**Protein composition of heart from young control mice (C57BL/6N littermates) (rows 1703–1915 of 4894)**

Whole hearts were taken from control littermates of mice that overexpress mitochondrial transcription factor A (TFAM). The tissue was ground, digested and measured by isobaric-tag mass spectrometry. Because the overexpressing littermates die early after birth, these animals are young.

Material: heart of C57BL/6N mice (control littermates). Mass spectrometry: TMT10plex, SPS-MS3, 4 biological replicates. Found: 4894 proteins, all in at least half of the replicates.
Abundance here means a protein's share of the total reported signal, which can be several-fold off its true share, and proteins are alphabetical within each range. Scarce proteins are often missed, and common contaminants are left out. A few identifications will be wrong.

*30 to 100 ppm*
• Abhd10 – Palmitoyl-protein thioesterase ABHD10, mitochondrial
• Acad11 – Acyl-CoA dehydrogenase family member 11
• Ado – 2-aminoethanethiol dioxygenase
• Anp32b – Acidic leucine-rich nuclear phosphoprotein 32 family member B
• Aoc3 – Amine oxidase [copper-containing] 3
• Ap1b1 – AP-1 complex subunit beta-1
• Arf1/Arf3/Arf2 – ADP-ribosylation factor 1
• Arfip1 – Arfaptin-1
• Arhgef1 – Rho guanine nucleotide exchange factor 1
• Arpc2 – Actin-related protein 2/3 complex subunit 2
• Aspscr1 – Tether containing UBX domain for GLUT4
• Atp6v1b2 – V-type proton ATPase subunit B, brain isoform
• Atpaf1 – ATP synthase mitochondrial F1 complex assembly factor 1
• Bcas2 – Pre-mRNA-splicing factor SPF27
• Bod1 – Biorientation of chromosomes in cell division protein 1
• Bola3 – BolA-like protein 3
• Cacna2d2 – Voltage-dependent calcium channel subunit alpha-2/delta-2
• Capns1 – Calpain small subunit 1
• Cavin3 – Caveolae-associated protein 3
• Cbr3 – Carbonyl reductase [NADPH] 3
• Cc2d1a – Coiled-coil and C2 domain-containing protein 1A
• Cdc42ep1 – Cdc42 effector protein 1
• Cdkn1b – Cyclin-dependent kinase inhibitor 1B
• Cdkn2aip – CDKN2A-interacting protein
• Cenpv – Centromere protein V
• Cep131 – Centrosomal protein of 131 kDa
• Cog2 – Conserved oligomeric Golgi complex subunit 2
• Col5a2 – Collagen alpha-2(V) chain
• Cpne3 – Copine-3
• Cpsf6 – Cleavage and polyadenylation specificity factor subunit 6
• Cstf2 – Cleavage stimulation factor subunit 2
• Cul4a – Cullin-4A
• Cwc15 – Spliceosome-associated protein CWC15 homolog
• Dazap1 – DAZ-associated protein 1
• Dbn1 – Drebrin
• Denr – Density-regulated protein
• Dnajb1 – DnaJ homolog subfamily B member 1
• Dnajc2 – DnaJ homolog subfamily C member 2
• Dnajc7 – DnaJ homolog subfamily C member 7
• Dnpep – Aspartyl aminopeptidase
• Dsc2 – Desmocollin-2
• Dysf – Dysferlin
• Edc4 – Enhancer of mRNA-decapping protein 4
• Efhd2 – EF-hand domain-containing protein D2
• Eif4e – Eukaryotic translation initiation factor 4E
• Eloc – Elongin-C
• Ensa – Alpha-endosulfine
• Ethe1 – Persulfide dioxygenase ETHE1, mitochondrial
• Faf1 – FAS-associated factor 1
• Fam50a – Protein FAM50A
• Fetub – Fetuin-B
• Fip1l1 – Pre-mRNA 3'-end-processing factor FIP1
• Fkbp15 – FK506-binding protein 15
• Fkbp8 – Peptidyl-prolyl cis-trans isomerase FKBP8
• Fnbp1l – Formin-binding protein 1-like
• Fxr2 – RNA-binding protein FXR2
• G6pdx – Glucose-6-phosphate 1-dehydrogenase X
• Gab1 – GRB2-associated-binding protein 1
• Gadd45gip1 – Large ribosomal subunit protein mL64
• Gbp9 – Guanylate-binding protein 9
• Gja1 – Gap junction alpha-1 protein
• Glrx – Glutaredoxin-1
• Gng12 – Guanine nucleotide-binding protein G(I)/G(S)/G(O) subunit gamma-12
• Gphn – Gephyrin
• Gsr – Glutathione reductase, mitochondrial
• H1f10 – H1 histone family, member X
• Hars2 – Histidine--tRNA ligase, mitochondrial
• Hbs1l – HBS1-like protein
• Hccs – Holocytochrome c-type synthase
• Hdgfl3 – Hepatoma-derived growth factor-related protein 3
• Hmox2 – Heme oxygenase 2
• Hprt1 – Hypoxanthine-guanine phosphoribosyltransferase
• Hrg – Histidine-rich glycoprotein
• Hspa12a – Heat shock 70 kDa protein 12A
• Iba57 – Iron-sulfur cluster assembly factor IBA57, mitochondrial
• Ilkap – Integrin-linked kinase-associated serine/threonine phosphatase 2C
• Inhca – Inhibitor of carbonic anhydrase
• Isy1 – Pre-mRNA-splicing factor ISY1 homolog
• Itga1 – Integrin alpha-1
• Jpt1 – Jupiter microtubule associated homolog 1
• Klc2 – Kinesin light chain
• Kras – GTPase KRas
• Lman1 – Protein ERGIC-53
• Lnpep – Leucyl-cystinyl aminopeptidase
• Luc7l3 – Luc7-like protein 3
• Lztfl1 – Leucine zipper transcription factor-like protein 1
• Map1a – Microtubule-associated protein 1A
• Map2k3 – Dual specificity mitogen-activated protein kinase kinase 3
• Map4k4 – Mitogen-activated protein kinase kinase kinase kinase 4
• Mars1 – Methionine--tRNA ligase, cytoplasmic
• Mat2b – Methionine adenosyltransferase 2 subunit beta
• Micos13 – MICOS complex subunit MIC13
• Mrpl10 – Large ribosomal subunit protein uL10m
• Mrpl23 – Large ribosomal subunit protein uL23m
• Mrpl24 – Large ribosomal subunit protein uL24m
• Mrpl38 – Large ribosomal subunit protein mL38
• Mrpl4 – Large ribosomal subunit protein uL4m
• Mrpl42 – Large ribosomal subunit protein mL42
• Mrpl48 – Large ribosomal subunit protein mL48
• Mrpl57 – Large ribosomal subunit protein mL63
• Mrps11 – Small ribosomal subunit protein uS11m
• Mrps21 – Small ribosomal subunit protein bS21m
• Mterf2 – Transcription termination factor 2, mitochondrial
• Mtfp1 – Mitochondrial fission process protein 1
• Mtm1 – Myotubularin
• Nadk2 – NAD kinase 2, mitochondrial
• Napa – Alpha-soluble NSF attachment protein
• Ncbp2 – Nuclear cap-binding protein subunit 2
• Ncoa5 – Nuclear receptor coactivator 5
• Ncor1 – Nuclear receptor corepressor 1
• Nol3 – Nucleolar protein 3
• Nop10 – H/ACA ribonucleoprotein complex subunit 3
• Nucb2 – Nucleobindin-2
• Nudcd2 – NudC domain-containing protein 2
• Nudt9 – ADP-ribose pyrophosphatase, mitochondrial
• Nufip2 – FMR1-interacting protein NUFIP2
• Otub1 – Ubiquitin thioesterase OTUB1
• Oxsm – 3-oxoacyl-[acyl-carrier-protein] synthase, mitochondrial
• P4ha1 – Prolyl 4-hydroxylase subunit alpha-1
• Paf1 – RNA polymerase II-associated factor 1 homolog
• Pafah1b3 – Platelet-activating factor acetylhydrolase IB subunit alpha1
• Pard3 – Partitioning defective 3 homolog
• Pcyox1 – Prenylcysteine oxidase 1
• Phldb2 – Pleckstrin homology-like domain family B member 2
• Pin4 – Peptidyl-prolyl cis-trans isomerase NIMA-interacting 4
• Plaa – Phospholipase A-2-activating protein
• Plekha7 – Pleckstrin homology domain-containing family A member 7
• Plod1 – Procollagen-lysine,2-oxoglutarate 5-dioxygenase 1
• Pnpla8 – Calcium-independent phospholipase A2-gamma
• Polb – DNA polymerase beta
• Popdc1 – Popeye domain-containing protein 1
• Ppfia1 – Ppfia1 protein
• Ppic – Peptidyl-prolyl cis-trans isomerase C
• Ppl – Periplakin
• Ppp2r2a – Serine/threonine-protein phosphatase 2A 55 kDa regulatory subunit B alpha isoform
• Prkra – Interferon-inducible double-stranded RNA-dependent protein kinase activator A
• Prpf4 – U4/U6 small nuclear ribonucleoprotein Prp4
• Prrc2b – Protein PRRC2B
• Psmb3 – Proteasome subunit beta type-3
• Psmb4 – Proteasome subunit beta type-4
• Psmd12 – 26S proteasome non-ATPase regulatory subunit 12
• Psmd13 – 26S proteasome non-ATPase regulatory subunit 13
• Pum2 – Pumilio homolog 2
• Q8K039 – Uncharacterized protein KIAA1143 homolog
• Rab14 – Ras-related protein Rab-14
• Rab3gap1 – Rab3 GTPase-activating protein catalytic subunit
• Rab7a – Ras-related protein Rab-7a
• Rabgap1l – Rab GTPase-activating protein 1-like
• Rad54l2 – Helicase ARIP4
• Ralb – Ras-related protein Ral-B
• Rap1b – Ras-related protein Rap-1b
• Rbm12 – RNA-binding protein 12
• Rbm28 – RNA-binding protein 28
• Rcc1 – Regulator of chromosome condensation
• Rnps1 – RNA-binding protein with serine-rich domain 1
• Rpa1 – Replication protein A 70 kDa DNA-binding subunit
• Rpl22l1 – Ribosomal protein eL22-like 1
• Rpl3l – Large ribosomal subunit protein uL3-like
• Rplp1 – Large ribosomal subunit protein P1
• Rps6ka3 – Ribosomal protein S6 kinase alpha-3
• Rps6ka5 – Ribosomal protein S6 kinase alpha-5
• S100a10 – Protein S100-A10
• Sbds – Ribosome maturation protein SBDS
• Scaf8 – SR-related and CTD-associated factor 8
• Scrib – Protein scribble homolog
• Sdf4 – 45 kDa calcium-binding protein
• Septin10 – Septin-10
• Sf3a2 – Splicing factor 3A subunit 2
• Smarca2 – SWI/SNF-related matrix-associated actin-dependent regulator of chromatin subfamily A member 2
• Smarce1 – SWI/SNF-related matrix-associated actin-dependent regulator of chromatin subfamily E member 1
• Smim20 – Small integral membrane protein 20
• Snx18 – Sorting nexin-18
• Sorbs3 – Vinexin
• Sp100 – Nuclear autoantigen Sp-100
• Spg7 – Mitochondrial inner membrane m-AAA protease component paraplegin
• Spryd4 – SPRY domain-containing protein 4
• Srp14 – Signal recognition particle 14 kDa protein
• Ssrp1 – FACT complex subunit SSRP1
• Stk39 – STE20/SPS1-related proline-alanine-rich protein kinase
• Stom – Stomatin
• Stx17 – Syntaxin-17
• Supt16h – FACT complex subunit SPT16
• Supt6h – Transcription elongation factor SPT6
• Surf1 – Surfeit locus protein 1
• Swap70 – Switch-associated protein 70
• Sync – Syncoilin
• Tango2 – Transport and Golgi organization 2 homolog
• Taok1 – Serine/threonine-protein kinase TAO1
• Tdrd3 – Tudor domain-containing protein 3
• Tfeb – Transcription factor EB
• Thop1 – Thimet oligopeptidase
• Timm23 – Mitochondrial import inner membrane translocase subunit Tim23
• Tmem263 – Transmembrane protein 263
• Tnrc18 – Trinucleotide repeat-containing gene 18 protein
• Tom1l2 – TOM1-like protein 2
• Tomm40 – Mitochondrial import receptor subunit TOM40 homolog
• Tra2a – Transformer-2 protein homolog alpha
• Trip12 – E3 ubiquitin-protein ligase TRIP12
• Tsc22d1 – TSC22 domain family protein 1
• Tsg101 – Tumor susceptibility gene 101 protein
• Twf2 – Twinfilin-2
• Txlna – Alpha-taxilin
• U2surp – U2 snRNP-associated SURP motif-containing protein
• Ube2k – Ubiquitin-conjugating enzyme E2 K
• Usp47 – Ubiquitin carboxyl-terminal hydrolase 47
• Vps37c – Vacuolar protein sorting-associated protein 37C
• Wiz – Protein Wiz
• Yme1l1 – ATP-dependent zinc metalloprotease YME1L1
• Ythdc1 – YTH domain-containing protein 1
• Ythdf3 – YTH domain-containing family protein 3
• Ywhaq – 14-3-3 protein theta
• Znf512 – Zinc finger protein 512
• Znf638 – Zinc finger protein 638